== Trypanosoma cruzi T-complex protein 1 subunit gamma (C4B63_16g108) ==

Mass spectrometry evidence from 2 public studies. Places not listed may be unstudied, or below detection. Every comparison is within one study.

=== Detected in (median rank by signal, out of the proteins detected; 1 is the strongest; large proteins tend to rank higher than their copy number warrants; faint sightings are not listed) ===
cultured cells | #140 of 3200 (1 study)
cultured cells (Trypanosoma cruzi with Rattus norvegicus) | #250 of 3100 (1 study)

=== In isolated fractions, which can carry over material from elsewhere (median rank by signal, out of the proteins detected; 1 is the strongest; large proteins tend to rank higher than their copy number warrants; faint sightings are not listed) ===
cultured cells, soluble fraction | #220 of 2000 (1 study)

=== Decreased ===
Trypanosoma cruzi Sylvio X10 metacyclic trypomastigotes purified from culture vs Trypanosoma cruzi Sylvio X10 epimastigotes from axenic culture | metacyclic trypomastigotes vs epimastigotes | 1.7-fold (n=4)
Trypanosoma cruzi Sylvio X10 amastigotes purified from infected H9-C2 cardiomyocyte cultures vs Trypanosoma cruzi Sylvio X10 epimastigotes from axenic culture | amastigotes vs epimastigotes | 1.5-fold (n=4)